## non-specific serine/threonine protein kinase (VRK1) in Sus scrofa [A0A287BJB2]

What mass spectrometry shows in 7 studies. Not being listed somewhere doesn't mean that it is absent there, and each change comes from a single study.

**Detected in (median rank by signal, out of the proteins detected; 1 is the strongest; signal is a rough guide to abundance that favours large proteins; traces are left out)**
  pancreatic ductal organoids — no. 2000 of 8300 (1 study)
  granulosa cells — no. 1500 of 3700 (2 studies)
  lung — no. 2200 of 6100 (1 study)
  ileum — no. 1900 of 3300 (1 study)
  peripheral blood mononuclear cells — no. 1800 of 2800 (1 study)
  anterior pituitary cells — no. 2800 of 6400 (1 study)
  jejunum — no. 2200 of 3500 (1 study)